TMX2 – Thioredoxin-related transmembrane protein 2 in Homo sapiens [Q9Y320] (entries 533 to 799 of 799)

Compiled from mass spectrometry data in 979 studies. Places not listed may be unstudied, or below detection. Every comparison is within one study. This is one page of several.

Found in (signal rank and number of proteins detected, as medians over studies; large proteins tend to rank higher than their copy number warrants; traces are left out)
- iPSC-derived myoblasts; #3400 of 5700 (1 study)
- DKFZ-BT40 cells; #3400 of 5600 (1 study)
- fibroblasts (Homo sapiens with Human betaherpesvirus 5); #3800 of 6900 (1 study)
- cerebral cortex; #3400 of 5600 (3 studies, 2900 to 3900)
- MEL202 R625G-DEG cells; #4100 of 7900 (1 study)
- cardiac organoids; #3300 of 5200 (2 studies, 2200 to 4500)
- Flp-In 293 cells; #4000 of 7700 (1 study)
- pancreatic neuroendocrine neoplasm; #3900 of 7000 (1 study)
- Burkitt lymphoma tumor; #3200 of 4900 (1 study)
- vertebra; #3500 of 5700 (1 study)
- iPSC-derived macrophages; #3400 of 5300 (3 studies, 2100 to 3800)
- CD34+ hematopoietic stem/progenitor cells; #3900 of 7000 (1 study)
- KBM-7 cells; #4000 of 7500 (1 study)
- iPSC-derived midbrain progenitor cells; #3800 of 6700 (1 study)
- AML blasts; #3600 of 5800 (2 studies, 3000 to 4100)
- pancreatic stroma; #3400 of 5300 (1 study)
- peripheral blood AML blasts; #3500 of 5500 (1 study)
- dentate gyrus; #3300 of 4900 (1 study)
- HLE-B3 cells; #3200 of 4600 (1 study)
- ovarian tumor; #4100 of 7300 (3 studies, 3100 to 4100)
- IGROV1 cells; #3400 of 5200 (1 study)
- bronchial epithelial cells (Homo sapiens with Severe acute respiratory syndrome-related coronavirus); #3500 of 5400 (1 study)
- SK-OV-3 cells; #3300 of 4800 (1 study)
- mesangial cells; #4000 of 6800 (1 study)
- colon cancer cells; #3800 of 6100 (1 study)
- luminal progenitor cells; #3700 of 5800 (1 study)
- frontal cortex; #3600 of 5500 (2 studies, 2900 to 4300)
- anterior lens capsule; #3600 of 5500 (1 study)
- 2-cell embryo; #3800 of 6100 (1 study)
- bronchial epithelial cells (Homo sapiens with Severe acute respiratory syndrome coronavirus 2); #3700 of 5400 (1 study)
- Ewing sarcoma cells; #4300 of 7300 (1 study)
- JJN-3 cells; #4700 of 8400 (1 study)
- pancreatic tumor; #4700 of 8200 (2 studies, 4200 to 5100)
- synovial membrane; #4400 of 7000 (1 study)
- iPSC-derived neuronal cells; #4600 of 7600 (1 study)
- white matter; #4500 of 6900 (1 study)
- iPSC-derived retinal pigment epithelium; #4800 of 7600 (1 study)
- kidney tubulointerstitium; #4700 of 6800 (1 study)

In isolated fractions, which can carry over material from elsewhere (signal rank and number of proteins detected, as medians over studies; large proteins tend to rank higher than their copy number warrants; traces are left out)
- HEK293T cells, SEC61b-positive ER membrane vesicles; #93 of 1700 (1 study)
- SHEP21N cells, membranes; #260 of 3200 (1 study)
- PC-3 cells, membranes; #340 of 4600 (1 study)
- rhabdomyosarcoma cells, membranes; #350 of 4500 (1 study)
- HT-1197 cells, amyloid fraction; #240 of 1500 (1 study)
- P493-6 cells, membranes; #340 of 2700 (1 study)
- lung adenocarcinoma cell lines, membranes; #310 of 2200 (1 study)
- HEK293T cells, REEP5-positive ER membrane vesicles; #420 of 3700 (1 study)
- glioblastoma cells, mitochondria-associated membranes; #630 of 7500 (1 study)
- retinal pigment epithelium, mitochondria-enriched fraction; #510 of 4100 (1 study)
- Caco-2 cells, membranes; #410 of 2600 (1 study)
- HCT116 cells, membranes; #400 of 2400 (1 study)
- SK-BR-3 cells, membranes; #410 of 2500 (1 study)
- adipocytes, mitochondria; #380 of 2000 (1 study)
- MRC-5 cells, membranes; #450 of 2800 (1 study)
- metastatic melanoma tissue, extracellular vesicles; #690 of 6000 (1 study)
- PNT2 cells, membranes; #490 of 3000 (1 study)
- HEK293 cells, mitochondria; #770 of 7000 (2 studies, 480 to 1100)
- HEK293T cells, microsomes; #720 of 5600 (1 study)
- myoblasts, membranes; #530 of 3000 (1 study)
- Huh7 cells, cytoplasm; #730 of 5700 (1 study)
- virions (Zaire ebolavirus with Homo sapiens); #620 of 3300 (1 study)
- induced pluripotent stem cells, mitochondria-enriched membranes; #640 of 3300 (1 study)
- ARPE-19 cells, late endosomes; #550 of 2400 (1 study)
- THP-1 macrophages, lipid droplets; #470 of 1600 (1 study)
- HAP1 cells, mitochondria; #630 of 2700 (1 study)
- HCT116 cells, nucleus; #840 of 4700 (1 study)
- NCCIT cells, membranes; #720 of 3400 (1 study)
- IMR-90 cells, insoluble fraction; #1100 of 7300 (1 study)
- K562 cells, mitochondria insoluble fraction; #700 of 2700 (1 study)
- HEK293T cells, mitochondria; #790 of 2900 (1 study)
- U2OS cells, mitochondrial membranes; #970 of 3600 (1 study)
- Kelly cells, plasma membrane; #950 of 3400 (1 study)
- IMR-5 cells, plasma membrane; #1100 of 4500 (1 study)
- SK-N-AS cells, plasma membrane; #1200 of 4400 (1 study)
- A549 cells, early endosomes (Homo sapiens with Influenza A virus); #1600 of 7400 (1 study)
- MDA-MB-231 cells, membranes; #1200 of 4300 (1 study)
- A549 cells, late endosomes (Homo sapiens with Influenza A virus); #1600 of 7200 (1 study)
- neuroblastoma xenograft, plasma membrane; #1300 of 4400 (1 study)
- IMR-90 cells, soluble fraction; #1800 of 7100 (1 study)
- fibroblasts, organelles; #1800 of 6700 (1 study)
- fibroblasts, organelles (Homo sapiens with Murine respirovirus); #2000 of 6700 (1 study)

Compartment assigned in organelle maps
- endoplasmic reticulum; Flp-In 293 cells, MRC-5 cells, fibroblasts, HFFF2 cells, U2OS cells, HEK293 cells, THP-1 cells, CFBE41o- cells, A549 cells

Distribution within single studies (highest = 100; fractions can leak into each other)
- autonomic ganglia cancer cell lines 100, biliary tract cancer cell lines 77, central nervous system cancer cell lines 71, upper aerodigestive tract cancer cell lines 69, down to haematopoietic and lymphoid cancer cell lines 32
- HBMEC/ciB cells crude membranes 100, HBMEC/ciB cells plasma membrane 54, hCMEC/D3 cells crude membranes 52, hCMEC/D3 cells plasma membrane 35
- SK-BR-3 cells 100, HCC1187 cells 96, HCC1937 cells 91, BT-549 cells 82, down to MCF7 cells 52
- Mono-Mac-6 cells 100, MM6 cells 99, HL-60 cells 96, KG-1a cells 69, down to HEL92.1.7 cells 15
- SK-MEL-3 cells 100, G-361 cells 54, SK-MEL-1 cells 54, RPMI-7951 cells 52, down to A375 cells 17
- fractions of trophectoderm stem cells: nanovesicles 100, whole 32, extracellular vesicles 23
- Huh7 cells 100, PLC/PRF/5 cells 59, HuH-6 cells 48, HLE cells 41, down to SNU-387 cells 18
- SK-MEL-147 cells 100, BLM cells 60, SK-MEL-2 cells 52, A431 cells 45, down to NCI-H2030 cells 31
- AsPC-1 cells 100, SW1990 cells 83, PANC-1 cells 68, HPAC cells 49, down to Panc 10.05 cells 41
- GAMG cells 100, A549 cells 89, LNCaP cells 76, HepG2 cells 74, down to RKO cells 8
- Huh7 cells 100, PLC/PRF/5 cells 58, Huh-6 cells 48, HLE cells 41, down to SNU-387 cells 18
- GIN28 cells 100, GIN31 cells 79, astrocytes 61, GIN8 cells 20
- CaOV3 cells 100, NIH:OVCAR-3 cells 51, OVSAHO cells 39, A2780 cells 38, down to ES-2 cells 12
- fractions of HEK293T cells: REEP5-positive ER membrane vesicles 100, microsomes 11, whole 5
- fractions of HEK293T cells: SEC61b-positive ER membrane vesicles 100, microsomes 17, whole 5
- fractions of MDA-MB-231 cells: large extracellular vesicles 100, blebbisomes 74, motile vesicles 46, small extracellular vesicles 6

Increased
- human A375 melanoma cells | gemcitabine plus JNK-IN-8 vs gemcitabine alone | 1.6× (n=3)
- human ASC/TERT1 adipose-derived mesenchymal stem cells carrying an empty vector | osteogenic induction for 14 days vs growth medium (day 0), mock control cells | 1.9× (n=3)
- primary B cells isolated from human peripheral blood and cultured | EBV infection (2 days) vs uninfected | 1.6× (n=3)
- primary B cells isolated from human peripheral blood and cultured | EBV infection (4 days) vs uninfected | 1.9× (n=3)
- primary B cells isolated from human peripheral blood and cultured | EBV infection (7 days) vs uninfected | 2.1× (n=3)
- primary B cells isolated from human peripheral blood and cultured | EBV infection (14 days) vs uninfected | 2.1× (n=3)
- primary B cells isolated from human peripheral blood and cultured | EBV infection (28 days) vs uninfected | 2.4× (n=3)
- human bone marrow-derived mesenchymal stromal cells expanded in culture | adipogenic differentiation (14 days) vs undifferentiated | 2.7× (n=5)
- primary chronic lymphocytic leukemia B cells from peripheral blood of patients, cultured ex vivo | 48 h after BCR stimulation vs before stimulation | 2.1× (n=6)
- primary chronic lymphocytic leukemia B cells from peripheral blood of patients, cultured ex vivo | 96 h after BCR stimulation vs before stimulation | 3.1× (n=6)
- extracellular vesicles isolated from the interstitium of human colon tissue | colon tumour vs non-tumour mucosa | 2.1× (n=10)
- cultured human cells (FamC set) | Torin plus ATR inhibitor vs Torin alone | 1.4× (n=4)
- cultured human cells (FamB set) | Torin plus ATR inhibitor vs Torin alone | 1.5× (n=4)
- adipocytes differentiated in culture from stromal vascular fraction cells of human subcutaneous adipose tissue | rosiglitazone vs solvent control | 2.3× (n=7)
- human HCT116 colorectal cancer cells | BRG1 knockout after 8 months vs early time point | 1.6× (n=2)
- human HEK293 wild-type cells | hypoxia (1% O2, 1 week) vs normoxia (21% O2) | 2× (n=3)
- human HEK293T cells | NDUFB10 knockout vs wild type | 1.5× (n=3)
- human HEK293T cells | MG132 vs DMSO in complete medium | 3.1× (n=4)
- human HEK293T cells | MG132 vs DMSO in cysteine-free medium | 2.1× (n=4)
- human HEK293T cells | MARCHF6 knockout vs non-targeting control | 1.7× (n=3)
- human Huh7 hepatoma cells | MERS-CoV infection (24 h) vs mock | 1.5× (n=3)
- polysomes isolated from human Huh7 cells | poliovirus (4 h) vs mock | 1.9× (n=3)
- human Huh7 cells | 10 µM DUBTAC A1 (48 h) vs DMSO | 1.5× (n=3)
- day-12 induced neurons derived from human H9 embryonic stem cells | ATG12 knockout vs wild type | 1.4× (n=3)
- human Ff-I01 iPSCs differentiated into hepatocyte-like cells in 2D culture | day 4 of differentiation vs day 0 iPSCs | 2.5× (n=2)
- human Ff-I01 iPSCs differentiated into hepatocyte-like cells in 2D culture | day 7 of differentiation vs day 0 iPSCs | 2.8× (n=3)
- human Ff-I01 iPSCs differentiated into hepatocyte-like cells in 2D culture | day 9 of differentiation vs day 0 iPSCs | 2.4× (n=3)
- human Ff-I01 iPSCs differentiated into hepatocyte-like cells in 2D culture | day 11 of differentiation vs day 0 iPSCs | 2.4× (n=3); this study has 3 more such comparisons
- human K029A melanoma cells | pitavastatin plus GGPP vs pitavastatin alone, in BRAF-inhibitor resistant cells | 1.5× (n=3)
- human macrophages cultured on type I collagen | M2a vs M1 polarization, both in 2D culture | 3.3× (n=2)
- human MDA-MB-231 breast cancer cells | actinomycin D (18 h) vs untreated | 1.8× (n=5)
- human NCI-H510 small cell lung cancer cells with doxycycline-inducible ONECUT2 | ONECUT2 induction with doxycycline vs uninduced | 2.2× (n=4)
- human PANC-1 pancreatic cancer cells | PRLX-93936 (500 nM, 10 h) vs DMSO | 2× (n=3)
- human pancreatic ductal adenocarcinoma cells | sotorasib (5 days) vs DMSO | 1.8× (n=3)
- human pancreatic ductal adenocarcinoma cells | JWJ-01-306 (5 days) vs DMSO | 1.9× (n=3)
- pancreatic cells differentiated in vitro from human embryonic stem cell line HUES8 | day 59 duct-like organoids vs day 13 pancreatic progenitors | 2.1× (n=3)
- human PC-3 prostate cancer cells | long-term zinc treatment vs untreated | 2.1× (n=3)
- human ReNcell neural stem cells differentiated into neurons | day 18 vs day 0 of neuronal induction, 2D culture | 1.4× (n=2)
- in vitro differentiated human SGBS adipocytes | rosiglitazone vs DMSO (8 days) | 1.5× (n=3)
- human SH-SY5Y neuroblastoma cells | retinoic acid in 10% FBS for 6 days vs undifferentiated | 2× (n=3)
- human SW620 colorectal adenocarcinoma cells | Pladienolide B (1.5 nM, 48 h) vs untreated | 1.4× (n=3)
- PMA-differentiated human THP-1 macrophages vs human THP-1 cells | PMA-differentiated M0 macrophages vs undifferentiated THP-1 monocytes | 1.6× (n=3)
- human U-2 OS osteosarcoma cells | CPSF6 knockdown vs non-silencing control, both at 32 °C | 1.7× (n=4)
- human WaGa Merkel cell carcinoma cells | TA shRNA knockdown vs no knockdown, both with doxycycline for 9 days | 1.8× (n=3)

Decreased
- human 22Rv1 prostate cancer cells vs human RWPE-1 benign prostate epithelial cells | 22Rv1 prostate cancer cells vs benign RWPE-1 cells, both in MEM | 3.5× (n=3)
- human A375 melanoma cells | gemcitabine (20 nM, 24 h) vs untreated | 1.6× (n=3)
- human A375 melanoma cells | vemurafenib (24 h) vs untreated | 1.5× (n=3)
- differentiated polarized monolayers of human ARPE-19 cells | LPS (24 h) vs untreated | 1.3× (n=3)
- chromatin fraction of human BLaER1 cells | 24 h after induction vs uninduced, both DMSO vehicle | 1.7× (n=3)
- engineered cardiac microtissues from human embryonic stem cell-derived cardiomyocytes and fibroblasts | hESC-macrophage engraftment vs no macrophages, day 3 | 1.6× (n=7)
- human cerebral organoids derived from stem cells | day 25 vs day 0 of differentiation | 1.6× (n=4)
- human cerebral organoids derived from stem cells | day 43 vs day 0 of differentiation | 1.7× (n=4)
- human cerebral organoids derived from stem cells | day 70 vs day 0 of differentiation | 1.7× (n=4)
- human cerebral organoids derived from stem cells | day 120 vs day 0 of differentiation | 1.6× (n=4)
- 10-week cortical organoids differentiated from human induced pluripotent stem cells vs human induced pluripotent stem cells (UCLiOO017-A-1 line) | cortical organoids (IDMA medium) vs undifferentiated iPSCs | 3.2× (n=3)
- 10-week cortical organoids differentiated from human induced pluripotent stem cells vs human induced pluripotent stem cells (UCLiOO017-A-1 line) | cortical organoids (BrainPhys medium) vs undifferentiated iPSCs | 3.6× (n=3)
- cultured human cells (FamC set) | Torin vs DMSO | 1.7× (n=4)
- cultured human cells (FamB set) | Torin vs DMSO | 1.8× (n=4)
- human cultured cells | cysteine vs untreated | 1.6× (n=3)
- human neural stem cells differentiated in culture for 14 days vs human neural stem cells in culture | 14 days of differentiation (PBS) vs undifferentiated | 1.6× (n=3)
- embryoid bodies differentiated from human hi12 iPSCs vs human hi12 induced pluripotent stem cells | embryoid bodies vs iPSCs | 1.5× (n=3)
- embryoid bodies differentiated from human H9 embryonic stem cells vs human H9 embryonic stem cells | embryoid body differentiation vs undifferentiated stem cells | 1.5× (n=3)
- human HAP1 cells | IFNα2a vs untreated, in USP18 knockout | quantified only in KO (n=3)
- human HCT-116 colon cancer cells | CB039 (24 h) vs DMSO | 1.6× (n=4)
- human HCT116 colorectal cancer cells | CSC-enriched spheroids in serum-free 3D culture vs adherent parental cells in serum-containing medium | 2.7× (n=3)
- human HEK293T cells | 15 µM BI8626 (24 h) vs DMSO vehicle | 1.8× (n=4)
- CD34-positive hematopoietic stem cells from mobilized peripheral blood of healthy donors, expanded in vitro | 14 days on 2D polystyrene vs day 0 | 2.2× (n=4)
- CD34-positive hematopoietic stem cells from mobilized peripheral blood of healthy donors, expanded in vitro | 14 days on 3D PDMS scaffolds vs day 0 | 2.1× (n=4)
- hepatic progenitor cells (day 9 of differentiation) derived from human embryonic stem cells | HNF4A DNA-binding domain deletion vs wild type, at day 9 | 1.7× (n=4)
- human HT-29 colorectal adenocarcinoma cells | 25 µM mitragynine (24 h) vs DMSO vehicle | 1.9× (n=5)
- human HT-29 colorectal adenocarcinoma cells | 50 µM mitragynine (24 h) vs DMSO vehicle | 1.7× (n=5)
- H9 human embryonic stem cells differentiating into induced neurons by NGN2 induction | day 4 vs day 0 of neuronal differentiation | 1.7× (n=2)
- H9 human embryonic stem cells differentiating into induced neurons by NGN2 induction | day 6 vs day 0 of neuronal differentiation | 1.9× (n=2)
- H9 human embryonic stem cells differentiating into induced neurons by NGN2 induction | day 8 vs day 0 of neuronal differentiation | 1.6× (n=2)
- H9 human embryonic stem cells differentiating into induced neurons by NGN2 induction | day 10 vs day 0 of neuronal differentiation | 1.6× (n=2)
- H9 human embryonic stem cells differentiating into induced neurons by NGN2 induction | day 12 vs day 0 of neuronal differentiation | 1.5× (n=2)
- human iPSC-derived NGN2-induced glial-free excitatory neurons (igNeurons) differentiated from iPSCs | 9 days of differentiation vs undifferentiated iPSCs | 1.9× (n=3)
- human iPSC-derived NGN2-induced glial-free excitatory neurons (igNeurons) differentiated from iPSCs | day 40 neurons vs undifferentiated iPSCs | 2× (n=3)
- human iPSC-derived cells carrying doxycycline-inducible NGN2, cultured feeder-free | day 7 of neuronal induction vs undifferentiated iPSCs | 1.6× (n=3)
- human iPSC-derived cells carrying doxycycline-inducible NGN2, cultured feeder-free | day 14 of neuronal induction vs undifferentiated iPSCs | 1.6× (n=3)
- human KOLF2.1J iPSCs differentiated into neurons in culture | day 7 of neuronal differentiation vs undifferentiated iPSCs | 1.6× (n=5)
- human KOLF2.1J iPSCs differentiated into neurons in culture | day 10 of neuronal differentiation vs undifferentiated iPSCs | 2.1× (n=5)
- human KOLF2.1J iPSCs differentiated into neurons in culture | day 14 of neuronal differentiation vs undifferentiated iPSCs | 2.1× (n=5)
- human KOLF2.1J iPSCs differentiated into neurons in culture | day 21 of neuronal differentiation vs undifferentiated iPSCs | 2.2× (n=5)
- human KOLF2.1J iPSCs differentiated into neurons in culture | day 28 of neuronal differentiation vs undifferentiated iPSCs | 2.3× (n=5)
- human K029A melanoma cells | chronic BRAF-inhibitor resistant vs parental, both DMSO-treated | 1.7× (n=3)
- human K562 cells with SNORD127 gene inactivated | PMA vs untreated, in SNORD127-inactivated cells | 2.2× (n=3)
- human K562 cells with SNORD91A gene inactivated | PMA vs untreated, in SNORD91A-inactivated cells | 2.1× (n=4)
- lysosomes isolated by Lyso-IP from human K562 CRISPRi cells (total lysosomal extract) | MYLIP knockdown vs non-targeting control | 1.6× (n=3)
- immortalized human KM155C25 skeletal muscle satellite cells | differentiation day 3 (72 h) vs proliferating myoblasts (day -1) | 1.5× (n=3)
- immortalized human KM155C25 skeletal muscle satellite cells | differentiation day 4 (96 h) vs proliferating myoblasts (day -1) | 1.7× (n=3)
- formalin-fixed paraffin-embedded liver tissue from patients with hepatocellular carcinoma | lymphocyte-rich hepatocellular carcinoma vs adjacent normal tissue | 1.7× (n=13)
- human LNCaP cells | compound T (48 h) vs DMSO | 3.1× (n=3)
- human LUHMES cells differentiated towards neurons in culture | day 15 of differentiation vs day 0, wild type | 2× (n=3)
- membrane proteins from human lung adenocarcinoma cell lines | CL1-5 cell line vs CL1-0 cell line | 2× (n=3)
- human MDA-MB-231 breast cancer cells | palbociclib (7 days) vs DMSO, in serum-containing medium | 1.4× (n=2)
- human MDA-MB-231 breast cancer cells | palbociclib (7 days) vs DMSO, serum-free medium for the last 24 h | 1.6× (n=3)
- human MHH-ES-1 Ewing sarcoma cells with doxycycline-inducible EWSR1-FLI1 shRNA | doxycycline-induced EWSR1-FLI1 knockdown vs untreated | 1.8× (n=3)
- human MP41 uveal melanoma cells expressing Cas9 with a doxycycline-inducible CDS2 sgRNA | doxycycline-induced CDS2 knockout vs DMSO vehicle | 1.7× (n=3)
- human NCI-H660 cells | compound T (48 h) vs DMSO | 1.5× (n=3)
- neural progenitor cells differentiated from human induced pluripotent stem cells vs human induced pluripotent stem cells | neural progenitor cells vs pluripotent stem cells | quantified only in iPSC (n=6)
- human OMM2.5 uveal melanoma cells expressing Cas9 with a doxycycline-inducible CDS2 sgRNA | doxycycline-induced CDS2 knockout vs DMSO vehicle | 1.6× (n=3)
- human PaTu-8902 pancreatic cancer cells | 500 nM brequinar (7 days) vs DMSO | 1.5× (n=3)
- human PaTu-8902 pancreatic cancer cells | 5 uM brequinar (7 days) vs DMSO | 1.4× (n=3)
- human PC3 cells | compound T (48 h) vs DMSO | 2.4× (n=3)
- human PC-3 prostate cancer cells | β-boswellic acid (50 µM, 48 h) vs untreated | 7× (n=3)
- in vitro differentiated human SGBS adipocytes | 10 µM TBBPA vs DMSO (4 days) | 1.7× (n=4)
- in vitro differentiated human SGBS adipocytes | 10 µM TBBPA vs DMSO (8 days) | 1.9× (n=4)
- in vitro differentiated human SGBS adipocytes | 10 µM TCBPA vs DMSO (8 days) | 1.8× (n=4)
- human pluripotent stem cells differentiating into cerebral organoids | 4 days vs 0 min of differentiation | 1.5× (n=4)
- human pluripotent stem cells differentiating into cerebral organoids | 8 days vs 0 min of differentiation | 1.6× (n=4)
- human SW1222 colorectal cancer cells | hypoxia vs normoxia, both at pH 7.4 | 1.5× (n=3)
- human SW620 colorectal adenocarcinoma cells vs human SW480 colorectal adenocarcinoma cells | SW620 vs SW480 cells | 1.8× (n=3)
- tissue-engineered human veins | reconditioning with whole blood vs decellularized | 1.4× (n=15)

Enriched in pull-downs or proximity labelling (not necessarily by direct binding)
- anti-HA pull-downs from human A375 melanoma cells | HA-EDEM2 pull-down vs empty vector pull-down | 53× (n=3)
- anti-FLAG pull-downs from human cells expressing FLAG-tagged constructs | RP11-433J24.5 microprotein pull-down vs FLAG control | 2.2× (n=3)
- neutravidin pull-downs of clicked probe-labeled proteins from human epithelial cancer cells | x-alk-IAA probe with UV vs DMSO vehicle | quantified only in x-alk-IAA UV (n=4)
- neutravidin pull-downs of clicked probe-labeled proteins from human epithelial cancer cells | x-alk-IAA probe with UV vs without UV | 4.2× (n=4)
- probe-labelled, click-enriched proteins from human HEK293T cells overexpressing ZDHHC15 | ZDHHC15(Y184G) vs wild-type ZDHHC15, both labelled with 20-cPr probe | 150× (n=4)
- probe-labelled, click-enriched proteins from human HEK293T cells overexpressing ZDHHC20 | ZDHHC20(Y181G) vs wild-type ZDHHC20, both labelled with 18-Bz probe | 26× (n=4)
- streptavidin pull-downs of biotinylated proteins from human HEK293T cells transiently expressing APEX2 fusion proteins | GPER1-APEX2 proximity labelling vs APEX2-NES control | 3.7× (n=3)
- streptavidin pull-downs of biotinylated proteins from human HEK293T cells transiently expressing APEX2 fusion proteins | GPER1-APEX2 with estradiol vs APEX2-NES control | 4.1× (n=3)
- anti-FLAG pull-downs from human HEK293T cells co-expressing PLD3 and FICD | PLD3-FLAG pull-down vs untagged PLD3 control | quantified only in PLD3-FLAG bait (n=3)
- anti-myc pull-downs from human HEK293T cells | EMC1-myc (Bpa variants) pull-down vs empty vector control | 2.9× (n=4)
- anti-FLAG pull-downs from mitochondria of human HEK293T cells | TOMM22-FLAG pull-down vs empty vector pull-down | 3.3× (n=4)
- human HEK293T cells expressing EMC3-mScarlet epitope-tag constructs | ER-tag anti-HA IP vs control-tag IP | 53× (n=3)
- anti-HA pull-downs from human Huh-7.5 hepatoma cells transfected with HCV Jc1 RNA | HA-E2 pull-down vs untagged Jc1 control | 8.3× (n=3)
- probe-labelled, click-enriched proteins from human MDA-MB-231 cells overexpressing ZDHHC20 | ZDHHC20(Y181G) vs wild-type ZDHHC20, both labelled with 18-Bz probe | quantified only in Y181G mutant (n=4)
- probe-labelled, click-enriched proteins from human PANC-1 cells overexpressing ZDHHC15 | ZDHHC15(Y184G) vs wild-type ZDHHC15, both labelled with 20-cPr probe | 56× (n=4)
- probe-labelled, click-enriched proteins from human PANC-1 cells overexpressing ZDHHC20 | ZDHHC20(Y181G) vs wild-type ZDHHC20, both labelled with 18-Bz probe | 42× (n=4)
- biotin-azide Neutravidin pull-downs of photo-crosslinked probe-labelled proteins from human SJSA-1 cells | OB-b3 probe (1 µM) vs null probe (20 µM) | quantified only in OB-b3 probe (n=4)
- streptavidin-type (NeutrAvidin) enrichment of probe-labelled proteins from human SJSA-1 cells | OB-b3 probe vs parent compound OB-b alone | quantified only in probe (n=4)
- APEX2 proximity-labelling streptavidin pull-downs from human U2OS Flp-In T-REx cells expressing mitochondria-anchored FRB-FIS1 | APEX2-ULK1-K46I vs APEX2 alone, both tethered to mitochondria | 3.2× (n=3)

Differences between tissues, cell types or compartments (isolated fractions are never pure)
- Homo sapiens | primary adipocytes vs stromal vascular fraction | 1.6× higher (n=7)
- extracellular vesicles isolated by density gradient from postmortem brain tissue of individuals with Alzheimer's disease | density fraction 7 (mitochondria-enriched EVs) vs fraction 4 (endo-lysosomal-enriched EVs) | 2.1× higher (n=8)
- Homo sapiens CD4+ T cells | membrane/organelle fraction vs cytosol, resting cells | 3.1× higher (n=3)
- cortical brain tissue of healthy adult humans | isolated cerebral vessels vs bulk cortical tissue | 2.5× higher (n=4)
- Homo sapiens foreskin fibroblasts | nuclear vs cytoplasmic fraction, mock-infected | 1.8× lower (n=3)
- Homo sapiens HBMEC/ciB cells | plasma membrane vs crude membrane in HBMEC/ciB cells | 2× lower (n=3)
- Homo sapiens | HCT116 vs HCT15 cells, both with BSA vehicle | 1.8× lower (n=6)
- human HEK293T cells expressing cleavable epitope-tagged REEP5 | microsomes vs cell lysate | 2.2× higher (n=3)
- human HEK293T cells expressing cleavable epitope-tagged SEC61b | microsomes vs cell lysate | 2.7× higher (n=3)
- Homo sapiens | Huh-7 Lunet hepatoma cells vs HEK293 cells | 8.6× higher (n=4)
- Homo sapiens | HUVECs vs iPSCs | 2.3× lower (n=3)
- Homo sapiens | hiPS cells vs HEK293 cells, both carrying inducible KRAB-dCas9 | 2.1× higher (n=3)
- Homo sapiens | KURAMOCHI vs OVSAHO cells | 1.6× lower (n=6)
- Homo sapiens | KURAMOCHI vs NIHOVCAR3 cells | 2.1× lower (n=6)
- Homo sapiens | KURAMOCHI vs CAOV3 cells | 4.1× lower (n=6)
- extracellular vesicles from human MDA-MB-231 breast cancer cells | MoVes vs small EVs | 7.7× higher (n=3)
- Homo sapiens | islets vs exocrine tissue, non-pregnant | 1.6× lower (n=6)
- Homo sapiens | PC3 vs 22RV1 cells, both vehicle controls in full medium | 3.6× higher (n=2)
- Homo sapiens | RKO cells vs iPSCs | 1.4× lower (n=3)
- Homo sapiens | skull vs pelvis | 2.2× higher (n=15)

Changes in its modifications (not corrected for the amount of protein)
- S211 phosphorylation (Q9Y320): human RPE-1 retinal pigment epithelial cells | DYRK1A(WT)-SFB overexpression vs parental | 1.4× lower (n=4)
- S211 phosphorylation (Q9Y320): human RPE-1 retinal pigment epithelial cells | kinase-dead DYRK1A(K188R)-SFB vs wild-type DYRK1A-SFB overexpression | 1.7× higher (n=4)
- S211 phosphorylation (Q9Y320): human pluripotent stem cells differentiating into cerebral organoids | 8 days vs 0 min of differentiation | 2.1× lower (n=4)
- S243 phosphorylation (Q9Y320): human ML-1 cells | 10% serum (10 min) vs untreated | 1.7× lower (n=4)
- S288 phosphorylation (Q9Y320): human A549 cells | HBSS starvation (1 h) vs fed DMEM | 1.5× lower (n=6)
- S288 phosphorylation (Q9Y320): human Jurkat T cells | activation for 6 h vs unstimulated | 2.1× lower (n=3)
- S288 phosphorylation (Q9Y320): human retinal pigment epithelial cells | USP7 inhibitor (4 h) vs untreated | 1.3× lower (n=2)
- S288 phosphorylation (Q9Y320): differentiated human SGBS adipocytes at day 12 | 2 µM rosiglitazone vs solvent control | 2.2× higher (n=4)
- S288 phosphorylation (Q9Y320): differentiated human SGBS adipocytes at day 12 vs human SGBS preadipocytes | differentiated adipocytes (solvent) vs preadipocytes | 2.8× higher (n=4)
- S288 phosphorylation (Q9Y320): human pluripotent stem cells differentiating into cerebral organoids | 4 days vs 0 min of differentiation | 1.7× lower (n=4)
- S288 phosphorylation (Q9Y320): human pluripotent stem cells differentiating into cerebral organoids | 8 days vs 0 min of differentiation | 1.8× lower (n=4)
- S288 phosphorylation (Q9Y320): human SW-480 colorectal adenocarcinoma cells | LB-100 (4 µM, 12 h) vs untreated | 1.9× lower (n=4)
- T210 phosphorylation (Q9Y320): human retinal pigment epithelial cells | okadaic acid vs untreated | 1.4× lower (n=3)
- T210 phosphorylation (Q9Y320): human pluripotent stem cells differentiating into cerebral organoids | 4 days vs 0 min of differentiation | 1.6× lower (n=4)
- T210 phosphorylation (Q9Y320): human pluripotent stem cells differentiating into cerebral organoids | 8 days vs 0 min of differentiation | 1.8× lower (n=4)
- T283 phosphorylation (Q9Y320): human BL-2 Burkitt lymphoma cells | 30 min anti-IgM stimulation vs unstimulated, both with DMSO solvent | 2.1× higher (n=2)
- T286 phosphorylation (Q9Y320): human BT-474 cells | 10% serum (10 min) vs untreated | 25× higher (n=4)